Rhodotorula toruloides RHTO_05219 (Monothiol glutaredoxin-5)

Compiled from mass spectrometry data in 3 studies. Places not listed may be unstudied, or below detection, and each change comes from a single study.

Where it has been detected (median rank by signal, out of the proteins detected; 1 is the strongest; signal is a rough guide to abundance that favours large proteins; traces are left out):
cultured cells [#660 of 2800 (3 studies, 560 to 670)]

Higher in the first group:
adapted strain with 20 mmol/L H2O2 (171 h) vs parental strain without H2O2 (168 h), both in late stationary phase [Rhodotorula toruloides cells grown on xylose in batch bioreactors]: 1.7× (n=3)

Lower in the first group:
xylose vs glucose as carbon source, exponential phase [Rhodotorula toruloides CCT 7815 cells grown in batch bioreactors in chemically defined mineral medium]: 4.5× (n=2)